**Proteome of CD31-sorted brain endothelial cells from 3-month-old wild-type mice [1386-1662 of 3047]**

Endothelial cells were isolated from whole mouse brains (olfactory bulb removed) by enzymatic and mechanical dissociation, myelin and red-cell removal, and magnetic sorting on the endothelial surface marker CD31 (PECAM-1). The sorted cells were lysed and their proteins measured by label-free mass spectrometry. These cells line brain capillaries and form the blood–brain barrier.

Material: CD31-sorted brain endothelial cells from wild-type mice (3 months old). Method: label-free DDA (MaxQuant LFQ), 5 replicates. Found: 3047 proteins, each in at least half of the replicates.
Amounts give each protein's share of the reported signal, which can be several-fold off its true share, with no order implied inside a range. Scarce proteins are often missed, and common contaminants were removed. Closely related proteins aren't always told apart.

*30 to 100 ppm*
Aars1 (Alanine--tRNA ligase, cytoplasmic)
Abcb7 (Iron-sulfur clusters transporter ABCB7, mitochondrial)
Abce1 (ATP-binding cassette sub-family E member 1)
Abhd16a (Phosphatidylserine lipase ABHD16A)
Ace2 (Angiotensin-converting enzyme 2)
Acp1 (Low molecular weight phosphotyrosine protein phosphatase)
Acsl3 (Fatty acid CoA ligase Acsl3)
Acyp1 (Acylphosphatase-1)
Adh1 (Alcohol dehydrogenase 1)
Adpgk (ADP-dependent glucokinase)
Alg2 (Alpha-1,3/1,6-mannosyltransferase ALG2)
Ano6 (Anoctamin-6)
Anp32e (Acidic leucine-rich nuclear phosphoprotein 32 family member E)
Ap3b1 (AP-3 complex subunit beta-1)
Ap3d1 (AP-3 complex subunit delta-1)
Apex1 (DNA repair nuclease/redox regulator APEX1)
App (Amyloid-beta precursor protein)
Aqp4 (Aquaporin-4)
Arf1/Arf3 (ADP-ribosylation factor 1)
Arf5 (ADP-ribosylation factor 5)
Asph (Aspartyl/asparaginyl beta-hydroxylase)
Asrgl1 (Isoaspartyl peptidase/L-asparaginase)
Atad3a (ATPase family AAA domain-containing protein 3A)
Atp6v1d (V-type proton ATPase subunit D)
Atp6v1f (V-type proton ATPase subunit F)
Bcap29 (B-cell receptor-associated protein 29)
Bckdha (2-oxoisovalerate dehydrogenase subunit alpha, mitochondrial)
Blvra (Biliverdin reductase A)
Btf3l4 (Transcription factor BTF3 homolog 4)
Bzw1 (eIF5-mimic protein 2)
Ca14 (Carbonic anhydrase 14)
Cacybp (Calcyclin-binding protein)
Cask (Peripheral plasma membrane protein CASK)
Cbr4 (3-oxoacyl-[acyl-carrier-protein] reductase)
Ccdc141 (Coiled-coil domain-containing protein 141)
Cd200 (OX-2 membrane glycoprotein)
Cd34 (Hematopoietic progenitor cell antigen CD34)
Cdc5l (Cell division cycle 5-like protein)
Cdv3 (Protein CDV3)
Cenpv (Centromere protein V)
Cert1 (Ceramide transfer protein)
Chid1 (Chitinase domain-containing protein 1)
Chil3 (Chitinase-like protein 3)
Chmp4b (Charged multivesicular body protein 4b)
Chtop (Chromatin target of PRMT1 protein)
Clasp2 (CLIP-associating protein 2)
Clcc1 (Chloride channel CLIC-like protein 1)
Clmn (Calmin)
Clu (Clusterin)
Cnn2 (Calponin-2)
Cnpy4 (Protein canopy homolog 4)
Cope (Coatomer subunit epsilon)
Copz1 (Coatomer subunit zeta-1)
Cpe (Carboxypeptidase E)
Cpsf6 (Cleavage and polyadenylation specificity factor subunit 6)
Cr1l (Complement component receptor 1-like protein)
Creld2 (Protein disulfide isomerase Creld2)
Crot (Peroxisomal carnitine O-octanoyltransferase)
Cryl1 (Lambda-crystallin homolog)
Csnk2b (Casein kinase II subunit beta)
Ctbp1 (C-terminal-binding protein 1)
Ctsh (Pro-cathepsin H)
Ctsl (Procathepsin L)
Dab2 (Disabled homolog 2)
Dazap1 (DAZ-associated protein 1)
Dclk1 (Serine/threonine-protein kinase DCLK1)
Dctn3 (Dynactin subunit 3)
Ddt (D-dopachrome decarboxylase)
Ddx23 (Probable ATP-dependent RNA helicase DDX23)
Ddx6 (Probable ATP-dependent RNA helicase DDX6)
Dek (Protein DEK)
Dkc1 (H/ACA ribonucleoprotein complex subunit DKC1)
Dnajc10 (DnaJ homolog subfamily C member 10)
Dpm1 (Dolichol-phosphate mannosyltransferase subunit 1)
Dpp3 (Dipeptidyl peptidase 3)
Dpysl3 (Dihydropyrimidinase-related protein 3)
Dsp (Desmoplakin)
Dynll1 (Dynein light chain 1, cytoplasmic)
Dynlrb1 (Dynein light chain roadblock-type 1)
Dysf (Dysferlin)
Efhd2 (EF-hand domain-containing protein D2)
Eif1 (Eukaryotic translation initiation factor 1)
Eif3d (Eukaryotic translation initiation factor 3 subunit D)
Eif3e (Eukaryotic translation initiation factor 3 subunit E)
Eif3h (Eukaryotic translation initiation factor 3 subunit H)
Eif3l (Eukaryotic translation initiation factor 3 subunit L)
Eif4e (Eukaryotic translation initiation factor 4E)
Emb (Embigin)
Emc2 (ER membrane protein complex subunit 2)
Emc7 (Endoplasmic reticulum membrane protein complex subunit 7)
Eno2 (Gamma-enolase)
Epb41 (Protein 4.1)
Ergic1 (Endoplasmic reticulum-Golgi intermediate compartment protein 1)
Ermp1 (Endoplasmic reticulum metallopeptidase 1)
Ethe1 (Persulfide dioxygenase ETHE1, mitochondrial)
Exoc4 (Exocyst complex component 4)
Faf2 (FAS-associated factor 2)
Fam136a (Protein FAM136A)
Fdps (Farnesyl pyrophosphate synthase)
Fkbp8 (Peptidyl-prolyl cis-trans isomerase FKBP8)
Fundc2 (FUN14 domain-containing protein 2)
Fxr1 (RNA-binding protein FXR1)
G3bp2 (Ras GTPase-activating protein-binding protein 2)
G6pdx (Glucose-6-phosphate 1-dehydrogenase X)
Galk1 (Galactokinase)
Gars1 (Glycine--tRNA ligase)
Gbp3 (Guanylate-binding protein 3)
Gga1 (ADP-ribosylation factor-binding protein GGA1)
Gja1 (Gap junction alpha-1 protein)
Gk (Glycerol kinase)
Gltp (Glycolipid transfer protein)
Gnb4 (Guanine nucleotide-binding protein subunit beta-4)
Gnpda2 (Glucosamine-6-phosphate deaminase 2)
Golgb1 (Golgin B1)
Gpd1 (Glycerol-3-phosphate dehydrogenase [NAD(+)], cytoplasmic)
Grb2 (Growth factor receptor-bound protein 2)
Gusb (Beta-glucuronidase)
Hagh (Hydroxyacylglutathione hydrolase, mitochondrial)
Hars1 (Histidine--tRNA ligase, cytoplasmic)
Hmga1 (High mobility group protein HMG-I/HMG-Y)
Hnrnph3 (Heterogeneous nuclear ribonucleoprotein H3)
Hsd17b8 ((3R)-3-hydroxyacyl-CoA dehydrogenase)
Igtp (Immunity-related GTPase family M protein 3)
Ilvbl (2-hydroxyacyl-CoA lyase 2)
Inpp1 (Inositol polyphosphate 1-phosphatase)
Ipo5 (Importin-5)
Itpa (Inosine triphosphate pyrophosphatase)
Kctd12 (BTB/POZ domain-containing protein KCTD12)
Kif13b (Kinesin family member 13B)
Lama2 (Laminin subunit alpha-2)
Lamp2 (Lysosome-associated membrane glycoprotein 2)
Lamtor3 (Ragulator complex protein LAMTOR3)
Lars1 (Leucine--tRNA ligase, cytoplasmic)
Lmf2 (Lipase maturation factor 2)
Lrrc57 (Leucine-rich repeat-containing protein 57)
Lypla2 (Acyl-protein thioesterase 2)
Lyrm4 (LYR motif-containing protein 4)
Mat2a (S-adenosylmethionine synthase isoform type-2)
Mcu (Calcium uniporter protein, mitochondrial)
Mgst1 (Microsomal glutathione S-transferase 1)
Mia2 (Melanoma inhibitory activity protein 2)
Mogs (Mannosyl-oligosaccharide glucosidase)
Mospd1 (Motile sperm domain-containing protein 1)
Mpc1 (Mitochondrial pyruvate carrier 1)
Mpp7 (MAGUK p55 subfamily member 7)
Msi2 (RNA-binding protein Musashi homolog 2)
Mt1 (Metallothionein-1)
Mta2 (Metastasis-associated protein MTA2)
Mtnd4 (NADH-ubiquinone oxidoreductase chain 4)
Mtnd5 (NADH-ubiquinone oxidoreductase chain 5)
Mtx1 (Metaxin-1)
Myg1 (MYG1 exonuclease)
Myl1/Myl3 (Myosin light chain 1/3, skeletal muscle isoform)
Myo7a (Unconventional myosin-VIIa)
Nars1 (Asparagine--tRNA ligase, cytoplasmic)
Ndufb2 (NADH dehydrogenase [ubiquinone] 1 beta subcomplex subunit 2, mitochondrial)
Nfu1 (NFU1 iron-sulfur cluster scaffold homolog, mitochondrial)
Nif3l1 (NIF3-like protein 1)
Nme1 (Nucleoside diphosphate kinase A)
Nploc4 (Nuclear protein localization protein 4 homolog)
Nqo2 (Ribosyldihydronicotinamide dehydrogenase [quinone])
Nrip2 (Nuclear receptor-interacting protein 2)
Nt5c2 (Cytosolic purine 5'-nucleotidase)
Nucks1 (Nuclear ubiquitous casein and cyclin-dependent kinase substrate 1)
Nup153 (Nuclear pore complex protein Nup153)
Nup160 (Nuclear pore complex protein Nup160)
Nup62 (Nuclear pore glycoprotein p62)
Nup98 (Nuclear pore complex protein Nup98-Nup96)
Ola1 (Obg-like ATPase 1)
Opa3 (Optic atrophy 3 protein homolog)
Pam16 (Mitochondrial import inner membrane translocase subunit TIM16)
Parva (Alpha-parvin)
Pdcd5 (Programmed cell death protein 5)
Pdcd6 (Programmed cell death protein 6)
Pdk2 ([Pyruvate dehydrogenase (acetyl-transferring)] kinase isozyme 2, mitochondrial)
Pdlim1 (PDZ and LIM domain protein 1)
Pdlim7 (PDZ and LIM domain protein 7)
Pfn2 (Profilin-2)
Phf5a (PHD finger-like domain-containing protein 5A)
Phpt1 (14 kDa phosphohistidine phosphatase)
Pip4k2b (Phosphatidylinositol 5-phosphate 4-kinase type-2 beta)
Pir (Pirin)
Plaa (Phospholipase A-2-activating protein)
Plcb1 (1-phosphatidylinositol 4,5-bisphosphate phosphodiesterase beta-1)
Plcg1 (1-phosphatidylinositol 4,5-bisphosphate phosphodiesterase gamma-1)
Pltp (Phospholipid transfer protein)
Plxnb2 (Plexin-B2)
Pmm2 (Phosphomannomutase 2)
Pmpcb (Mitochondrial-processing peptidase subunit beta)
Pnkp (Bifunctional polynucleotide phosphatase/kinase)
Pnpla6 (Patatin-like phospholipase domain-containing protein 6)
Ppp1r2 (Protein phosphatase inhibitor 2)
Ppp1r7 (Protein phosphatase 1 regulatory subunit 7)
Ppp2r2a (Serine/threonine-protein phosphatase 2A 55 kDa regulatory subunit B alpha isoform)
Ppp3ca (Protein phosphatase 3 catalytic subunit alpha)
Prkacb (cAMP-dependent protein kinase catalytic subunit beta)
Prkar2b (cAMP-dependent protein kinase type II-beta regulatory subunit)
Prpf6 (Pre-mRNA-processing factor 6)
Psat1 (Phosphoserine aminotransferase)
Psmb10 (Proteasome subunit beta type-10)
Psmd8 (26S proteasome non-ATPase regulatory subunit 8)
Pspc1 (Paraspeckle component 1)
Ptgis (Prostacyclin synthase)
Ptpn23 (Tyrosine-protein phosphatase non-receptor type 23)
Puf60 (Poly(U)-binding-splicing factor PUF60)
Pycr2 (Pyrroline-5-carboxylate reductase 2)
Q91V76 (Ester hydrolase C11orf54 homolog)
Qki (KH domain-containing RNA-binding protein QKI)
Rab11fip1 (Rab11 family-interacting protein 1)
Rad23b (UV excision repair protein RAD23 homolog B)
Rbbp7 (Histone-binding protein RBBP7)
Rbm25 (RNA-binding protein 25)
Rcc2 (Protein RCC2)
Rdh14 (Retinol dehydrogenase 14)
Rhoc (Rho-related GTP-binding protein RhoC)
Rhot1 (Mitochondrial Rho GTPase 1)
Rmdn3 (Regulator of microtubule dynamics protein 3)
Rpl36 (Large ribosomal subunit protein eL36)
Rpl38 (Large ribosomal subunit protein eL38)
Rprd1b (Regulation of nuclear pre-mRNA domain-containing protein 1B)
S100a8 (Protein S100-A8)
Sar1b (Small COPII coat GTPase SAR1B)
Sardh (Sarcosine dehydrogenase, mitochondrial)
Sarnp (SAP domain-containing ribonucleoprotein)
Sart1 (U4/U6.U5 tri-snRNP-associated protein 1)
Sdr39u1 (Epimerase family protein SDR39U1)
Sec23b (Protein transport protein Sec23B)
Sec23ip (SEC23-interacting protein)
Sephs1 (Selenide, water dikinase 1)
Septin5 (Septin-5)
Sh3glb1 (Endophilin-B1)
Slc25a10 (Mitochondrial dicarboxylate carrier)
Slc27a1 (Long-chain fatty acid transport protein 1)
Slmap (Sarcolemmal membrane-associated protein)
Smu1 (WD40 repeat-containing protein SMU1)
Snap91 (Clathrin coat assembly protein AP180)
Sncg (Gamma-synuclein)
Snrpd1 (Small nuclear ribonucleoprotein Sm D1)
Sntb1 (Beta-1-syntrophin)
Srgap2 (SLIT-ROBO Rho GTPase-activating protein 2)
Srsf5 (Serine/arginine-rich splicing factor 5)
Ssbp1 (Single-stranded DNA-binding protein, mitochondrial)
Stim2 (Stromal interaction molecule 2)
Stmn1 (Stathmin)
Strap (Serine-threonine kinase receptor-associated protein)
Stxbp3 (Syntaxin-binding protein 3)
Swap70 (Switch-associated protein 70)
Syap1 (Synapse-associated protein 1)
Syne1 (Nesprin-1)
Tapbp (Tapasin)
Tbca (Tubulin-specific chaperone A)
Tbl1x/Tbl1xr1 (F-box-like/WD repeat-containing protein TBL1X)
Tcea1 (Transcription elongation factor A protein 1)
Tfg (TFG protein)
Thop1 (Thimet oligopeptidase)
Timm10 (Mitochondrial import inner membrane translocase subunit Tim10)
Timm8b (Mitochondrial import inner membrane translocase subunit Tim8 B)
Tm9sf4 (Transmembrane 9 superfamily member 4)
Tmco1 (Calcium load-activated calcium channel)
Tmem109 (Voltage-gated monoatomic cation channel TMEM109)
Tmem205 (Transmembrane protein 205)
Tmem65 (Transmembrane protein 65)
Tmx4 (Thioredoxin-related transmembrane protein 4)
Tpm3 (Tropomyosin alpha-3 chain)
Tsfm (Elongation factor Ts, mitochondrial)
Tubb4a (Tubulin beta-4A chain)
U2af1 (Splicing factor U2AF 35 kDa subunit)
Uap1l1 (UDP-N-acetylhexosamine pyrophosphorylase-like protein 1)
Ubap2l (Ubiquitin-associated protein 2-like)
Ube2i (SUMO-conjugating enzyme UBC9)
Ube2m (NEDD8-conjugating enzyme Ubc12)
Ugdh (UDP-glucose 6-dehydrogenase)
Usp7 (Ubiquitin carboxyl-terminal hydrolase 7)
Usp9x (Ubiquitin carboxyl-terminal hydrolase 9X)
Vps26b (Vacuolar protein sorting-associated protein 26B)
Wasf2 (Actin-binding protein WASF2)
Xpnpep1 (Xaa-Pro aminopeptidase 1)